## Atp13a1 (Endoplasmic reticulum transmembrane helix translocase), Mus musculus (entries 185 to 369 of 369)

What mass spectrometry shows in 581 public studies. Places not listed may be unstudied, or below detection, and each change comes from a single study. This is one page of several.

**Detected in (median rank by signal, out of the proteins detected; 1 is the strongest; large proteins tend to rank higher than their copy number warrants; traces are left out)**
• jejunum; #2200 of 5400 (3 studies, 1800 to 2400)
• gonadal adipose tissue; #2400 of 6400 (1 study)
• C2C12 myotubes; #1900 of 3800 (3 studies, 1400 to 2500)
• posterior presomitic mesoderm; #2600 of 7400 (1 study)
• blood basophils; #1800 of 3700 (1 study)
• γδT17 cells; #2400 of 6100 (1 study)
• sciatic nerve; #2500 of 6700 (4 studies, 2100 to 2800)
• GT1-7 cells; #1900 of 3700 (1 study)
• reprogrammed hepatocytes; #1900 of 3800 (1 study)
• prostate; #1700 of 3100 (2 studies, 1500 to 1900)
• cortico-hippocampal neurons; #1900 of 3800 (1 study)
• CD8+ T cells; #2500 of 6600 (13 studies, middle half 1500 to 2800)
• calvaria; #2100 of 4600 (1 study)
• frontal cortex; #2300 of 5400 (2 studies, 1500 to 3000)
• peritoneal exudate cells; #2200 of 4700 (1 study)
• peritoneal mast cells; #2100 of 4700 (1 study)
• cardiomyocytes; #2400 of 5800 (2 studies, 1600 to 3100)
• spermatocytes; #2700 of 7000 (1 study)
• aortic root; #1600 of 2400 (1 study)
• cortical neurons (Mus musculus with West Nile virus); #2300 of 4800 (1 study)
• primary neurons; #3100 of 9200 (1 study)
• prefrontal cortex; #2500 of 5600 (4 studies, 1700 to 3800)
• brain endothelial cells; #2200 of 4300 (5 studies, 840 to 2400)
• cultured hippocampal neurons; #2200 of 4400 (1 study)
• fetal liver HSPCs; #1900 of 3300 (1 study)
• calvarial osteoblasts; #2300 of 4800 (1 study)
• 1-cell embryo; #1700 of 2500 (1 study)
• aorta; #2200 of 4400 (3 studies, 1500 to 2900)
• induced regulatory T cells; #2100 of 3800 (1 study)
• brain; #2600 of 5800 (32 studies, middle half 2100 to 3100)
• retina; #2600 of 6100 (5 studies, 2000 to 4900)
• neural retina; #2700 of 6200 (2 studies, 2600 to 2800)
• blastocyst; #2500 of 5200 (2 studies, 2300 to 2600)
• cerebellum; #2800 of 6600 (5 studies, 1900 to 3400)
• BV-2 cells; #2700 of 6200 (3 studies, 1400 to 2800)
• cortical thymic epithelial cells; #1900 of 2900 (1 study)
• neocortex; #2500 of 5100 (1 study)
• Hoxb8-derived neutrophils; #2200 of 3900 (1 study)
• retinal progenitor cells; #2400 of 4700 (1 study)
• soleus muscle; #2500 of 5000 (3 studies, 2500 to 3000)
• hypothalamus; #2800 of 6300 (5 studies, 2100 to 3100)
• corpus callosum; #2500 of 5100 (2 studies, 2400 to 2700)
• blood myeloid cells; #2800 of 6000 (1 study)
• circle of Willis; #2200 of 4000 (1 study)
• round spermatids; #2800 of 6100 (2 studies, 2300 to 3300)
• subcutaneous white adipose tissue; #2800 of 6100 (3 studies, 2600 to 3300)
• hippocampus; #2600 of 5200 (23 studies, middle half 2100 to 3100)
• heart left ventricle; #2600 of 5100 (2 studies, 2200 to 3000)
• synovial fluid cells; #2000 of 3100 (1 study)
• forepaw; #2100 of 3500 (1 study)
• right atrium; #2700 of 5500 (2 studies, 2500 to 2900)
• muscle; #2200 of 3500 (1 study)
• left atrium; #2700 of 5300 (2 studies, 2400 to 2900)
• cecum; #2400 of 4200 (1 study)
• gastruloids; #2600 of 5000 (1 study)
• embryonic cerebral cortex; #3000 of 6200 (2 studies, 2900 to 3000)
• ventral tegmental area; #2200 of 3200 (1 study)
• Hepa 1-6 cells; #3400 of 7800 (1 study)
• forearm bone; #3100 of 6400 (1 study)
• striatum; #3100 of 6100 (6 studies, 1300 to 4700)
• Hoxb8 progenitor cells; #2700 of 4800 (1 study)
• adipose tissue; #3200 of 6500 (1 study)
• pelvis; #3100 of 6100 (1 study)
• neuroblastoma tumor; #3700 of 8200 (2 studies, 3100 to 4300)
• hippocampal CA pyramidal cell layer; #2500 of 3800 (1 study)
• femur; #3200 of 6200 (1 study)
• cortical GFP-negative cells; #2600 of 3900 (2 studies, 2200 to 2900)
• late 2-cell embryo; #3000 of 5200 (2 studies, 2800 to 3300)
• right ventricle; #2900 of 4900 (2 studies, 2700 to 3200)
• kidney medullary cells; #2800 of 4200 (1 study)
• cortex; #3100 of 5400 (2 studies, 2700 to 3600)
• T-cell blasts; #2700 of 4100 (1 study)
• left ventricle; #3100 of 5100 (2 studies)
• skeletal muscle; #3000 of 4600 (5 studies, 880 to 3600)
• mast cells; #3600 of 6600 (1 study)
• cortical cultures; #2900 of 4200 (1 study)
• midbrain; #3200 of 5100 (1 study)
• cortical cultures (Mus musculus with Human alphaherpesvirus 1); #2900 of 4100 (1 study)
• nucleus pulposus; #2900 of 4300 (1 study)
• CGR8 cells; #3500 of 6000 (1 study)
• cardiac outflow tract; #3700 of 6200 (1 study)
• nucleus accumbens; #3600 of 5400 (1 study)

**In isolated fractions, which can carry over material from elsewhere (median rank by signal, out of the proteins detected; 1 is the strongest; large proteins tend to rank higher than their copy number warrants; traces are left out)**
• intestine, integral membranes; #100 of 1900 (1 study)
• spleen, integral membranes; #120 of 2200 (1 study)
• kidney, integral membranes; #160 of 1700 (1 study)
• urinary bladder, integral membranes; #220 of 1800 (1 study)
• neocortex, polysomes; #220 of 2000 (1 study)
• B16-F10 cells, protein aggregates; #240 of 1400 (1 study)
• J774 macrophages, light membranes; #480 of 3100 (1 study)
• lung, integral membranes; #480 of 2200 (1 study)
• bone marrow-derived dendritic cells, phagosomes; #510 of 2300 (1 study)
• brain, membranes; #700 of 4300 (2 studies, 540 to 860)
• primary myoblasts, cytoplasm; #670 of 3800 (1 study)
• intestinal organoids, mitochondria; #580 of 2700 (1 study)
• neocortex, 80S ribosomes; #550 of 2200 (1 study)
• kidney, extracted fraction; #580 of 2300 (1 study)
• bone marrow, membranes; #1200 of 8500 (1 study)
• pluripotent stem cells, chromatin; #990 of 5600 (1 study)
• liver, cytoplasm; #1100 of 6600 (1 study)
• pancreas, soluble fraction; #910 of 4000 (1 study)
• inferior colliculus, synaptosome-enriched P2 fraction; #1000 of 4700 (1 study)
• cerebral cortex, synaptosomes; #1200 of 6400 (2 studies, 1100 to 1300)
• hippocampus, synaptosomes; #1200 of 6400 (2 studies, 1000 to 1400)
• heart, membranes; #1100 of 4900 (1 study)
• cerebral cortex, synaptoneurosomes; #1400 of 8600 (1 study)
• GT1-7 cells, light organelle pellet; #930 of 3500 (1 study)
• embryonic stem cells, nucleus; #1300 of 6700 (1 study)
• GT1-7 cells, mitochondria; #980 of 3400 (1 study)
• cerebral cortex, cytosol; #1500 of 8200 (1 study)
• C2C12 cells, nucleus; #1300 of 5800 (1 study)
• embryonic fibroblasts, membranes; #1100 of 3700 (1 study)
• hippocampus, cytosol; #1800 of 7800 (1 study)

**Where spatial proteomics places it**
• endoplasmic reticulum; cortical neurons, primary neurons
• endoplasmic reticulum and golgi apparatus; E14TG2a cells

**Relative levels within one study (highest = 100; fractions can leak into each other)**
• left atrium 100, right atrium 98, right ventricle 68, left ventricle 35
• liver 100, kidney 72, brain 53
• kidney 100, spleen 38, thymus 24, lung 11
• MII oocytes 100, late 1-cell embryo 94, blastocyst 66, late 2-cell embryo 49, down to 8-cell embryo 16
• cultured microglia 100, microglia 82, BV-2 cells 49
• stomach 100, small intestine 97, lung 84, gonadal adipose tissue 67, down to heart 32
• dorsal root ganglion 100, paw skin 83, sciatic nerve 51, dorsal spinal cord 43
• fractions of 4T1 cells: blebbisomes 100, 2800 g pellet 42, motile vesicles 27, large extracellular vesicles 24, down to small extracellular vesicles 3

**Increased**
• Compound 27 Elovl1 inhibitor (5 days) vs vehicle, in cytoplasmic fraction of bone marrow cells from INR leukemic mice co-cultured with bone marrow endothelial cells: 1.5x (n=3)
• Compound 27 Elovl1 inhibitor (7 days) vs vehicle, in membrane fraction of bone marrow cells from INR leukemic mice co-cultured with bone marrow endothelial cells: 1.6x (n=3)
• Ctu1 knockout vs control, both with 50 nM rapamycin, in mouse EPP2 pancreatic cancer cells with doxycycline-induced Cas9: 1.6x (n=5)
• Elp3 knockout vs control, both with 50 nM rapamycin, in mouse EPP2 pancreatic cancer cells with doxycycline-induced Cas9: 1.7x (n=5)
• 96 h vs 0 h, in mouse embryonic stem cell-derived gastruloids: 1.8x (n=3)
• Pam3CSK4 priming then transfected Kdo2-lipid A vs untreated, in immortalized bone-marrow-derived macrophages from mice: 2.5x (n=3)
• Pam3CSK4 priming then transfected lipid IVa vs untreated, in immortalized bone-marrow-derived macrophages from mice: 2.9x (n=3)
• DEN-induced tumor vs saline-treated liver, in mitochondria isolated from liver of adult C3H/HeJ mice: 1.9x (n=8)
• DEN-induced tumor vs nontumor tissue of DEN-treated mice, in mitochondria isolated from liver of adult C3H/HeJ mice: 1.9x (n=9)
• hepatocyte-specific Atg7 knockout vs control, in cytoplasmic fraction of livers from 3-month-old C57BL/6 mice: 1.7x
• bleomycin vs saline, in Vcan heterozygous mice, in lung tissue of mice: 1.9x (n=3)
• 4F mini-oocytes (day 21) vs in vivo fully grown oocytes, in oocyte-like cells (mini-oocytes) induced in culture from mouse embryonic stem cells vs fully grown oocytes collected from ovaries of mice: 1.6x (n=3)
• 8F mini-oocytes (day 21) vs in vivo fully grown oocytes, in oocyte-like cells (mini-oocytes) induced in culture from mouse embryonic stem cells vs fully grown oocytes collected from ovaries of mice: 1.8x (n=3)
• E15.5 vs E14, in neocortex lysate of CD-1 mice: 2x (n=3)
• valinomycin vs vehicle, in mouse NIH-3T3 fibroblasts: quantified only in Valinomycin (n=3)
• Ube2h conditional knockout (Vav1-Cre) vs wild type, in sorted blood reticulocytes of mice: 2x (n=3)
• zygotene vs leptotene spermatocytes, in sorted male germ cells from mouse testis: 2.1x (n=3)

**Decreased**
• 8-cell embryo vs 4-cell embryo, in mouse oocytes and preimplantation embryos: 2x (n=3)
• Emc3 knockout vs floxed control, in brown adipose tissue of mice: 2.5x (n=3)
• ZNG1 mutant vs wild type, both with Beng50, in cultured mouse cells with mutant ZNG1 vs cultured mouse cells with wild-type ZNG1: 2x (n=4)
• 8 weeks high-fat diet vs 8 weeks regular chow, in epididymal visceral white adipose tissue of mice: 6.6x (n=5)
• 4 weeks high-fat diet then 4 weeks chow vs 8 weeks regular chow, in epididymal visceral white adipose tissue of mice: 4.1x (n=5)
• high-fat diet-induced obesity vs chow-fed control, in inguinal white adipose tissue of adult male C57BL/6J mice: 1.6x (n=5)
• late 2-cell embryo vs late 1-cell embryo, in mouse oocytes and preimplantation embryos: 1.9x (n=3)
• old vs young, in back skin of mice: 1.4x (n=4)
• smooth muscle-specific LRP1 knockout vs wild type, in superior mesenteric artery of 14-week-old mice: 1.6x (n=4)

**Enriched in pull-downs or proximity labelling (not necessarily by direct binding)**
• FZD4-BioID pull-down vs GFP-BioID pull-down, in streptavidin pull-downs of V5-FZD4-BioID from mouse bEnd.3 brain endothelial cells vs streptavidin pull-downs of GFP-BioID from mouse bEnd.3 brain endothelial cells: 15x (n=2)
• GRIA2 BioID pull-down vs luciferase BioID control, in BioID streptavidin pull-downs from cultured mouse cortical neurons: 2.1x (n=3)
• B2 SINE 3' fragment RNA pull-down vs biotin-only pull-down, in sciatic nerve axoplasm of mice, pulled down with biotinylated RNA: 2.3x (n=3)

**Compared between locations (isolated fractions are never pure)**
• MoVes vs small EVs, in extracellular vesicles from mouse 4T1 breast cancer cells: 8.8x higher (n=3)
• brain capillary fraction vs whole brain lysate, in Mus musculus: 1.8x higher (n=4)
• isolated brain endothelial cells vs full brain tissue, in Mus musculus: 2.2x higher (n=4)
• dorsal spinal cord vs dorsal root ganglia, in Mus musculus: 2.3x lower (n=6)
• kidney vs brain, in Mus musculus: 1.3x higher (n=2)
• kidney vs liver, ZT4, in Mus musculus nuclear extract: 1.8x lower (n=3)
• kidney vs liver, ZT7, in Mus musculus nuclear extract: 2.4x lower (n=3)
• left atrium vs left ventricle, in heart tissue of mice: 2.5x higher (n=3)
• liver vs brain, in Mus musculus: 1.9x higher (n=2)
• liver vs brain, in Mus musculus: 1.5x higher (n=2)
• lung vs kidney, in Mus musculus: 9.8x lower (n=3)
• lung vs liver, ZT7, in Mus musculus nuclear extract: 2.4x lower (n=3)
• nucleus vs whole cell input, in mouse neural stem cells: 1.6x lower (n=4)
• pDC vs cDC2, in Mus musculus: 1.6x higher (n=4)
• epithelial cell-enriched fraction vs whole jejunum tissue, in Mus musculus: 1.7x higher (n=9)
• TIS vs parental cell lysate, in Mus musculus T-cell blasts: 2.1x higher (n=3)
• thymus vs spleen, in Mus musculus: 1.7x lower (n=3)

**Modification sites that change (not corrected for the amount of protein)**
• S22 phosphorylation (Q9EPE9): dexamethasone vs untreated, both unstimulated, in mouse 3T3-L1 adipocytes differentiated in culture: 2.3x lower (n=4)
• S22 phosphorylation (UID12454): 1 Gy X-rays vs unirradiated, 4 h after irradiation, in mouse IB10 embryonic stem cells: 1.6x lower (n=6)
• S896 phosphorylation (Q9EPE9): dexamethasone vs untreated, both insulin-stimulated, in mouse 3T3-L1 adipocytes differentiated in culture: 2.4x lower (n=4)
• S896 phosphorylation (Q9EPE9): TNF vs untreated, both insulin-stimulated, in mouse 3T3-L1 adipocytes differentiated in culture: 1.6x lower (n=4)
• S896 phosphorylation (Q9EPE9): dexamethasone vs untreated, both unstimulated, in mouse 3T3-L1 adipocytes differentiated in culture: 3.1x lower (n=4)
• S896 phosphorylation (Q9EPE9): TNF vs untreated, both unstimulated, in mouse 3T3-L1 adipocytes differentiated in culture: 2.2x lower (n=4)
• S896 phosphorylation (Q9EPE9): JAK2 V617F vs wild-type JAK2, both untreated, in mouse Ba/F3 pro-B cells expressing JAK2: 2.2x lower (n=4)
• S896 phosphorylation (Q9EPE9): EPO vs untreated, wild-type JAK2, in mouse Ba/F3 pro-B cells expressing JAK2: quantified only in WT untreated (n=4)
• S896 phosphorylation (Q9EPE9): ruxolitinib and EPO vs EPO alone, wild-type JAK2, in mouse Ba/F3 pro-B cells expressing JAK2: quantified only in WT RUX+EPO (n=4)
• S896 phosphorylation (Q9EPE9): 450 mOsm/l medium vs 350 mOsm/l control, both at 37 °C, in quiescent primary lung fibroblasts from mice, grown to confluence in culture: 1.6x lower (n=2)
• S896 phosphorylation (Q9EPE9): 32 °C vs 37 °C, both in 350 mOsm/l medium, in quiescent primary lung fibroblasts from mice, grown to confluence in culture: 1.5x higher (n=2)
• S896 phosphorylation (Q9EPE9): day 3 vs day 1 after plating, wild-type Erk1, in mouse NIH3T3 cell clones stably expressing human Erk1: 3.2x lower (n=3)
• S896 phosphorylation (Q9EPE9): day 3 vs day 1 after plating, Erk1 R84H, in mouse NIH3T3 cell clones stably expressing human Erk1: 3.7x lower (n=3)
• S896 phosphorylation (Q9EPE9): day 3 vs day 1 after plating, Erk1 R84S, in mouse NIH3T3 cell clones stably expressing human Erk1: 2.8x lower (n=3)
• S902 phosphorylation (Q9EPE9): human ULK1 re-expression vs vector control, both starved in HBSS, in ULK1/ULK2 double knockout mouse embryonic fibroblasts: 6.1x higher (n=5)
• Y176 phosphotyrosine (Q9EPE9): Fgfr2 lacking exon 18 vs full-length Fgfr2, in mouse NMuMG mammary epithelial cells stably expressing the indicated construct: 1.7x lower (n=3)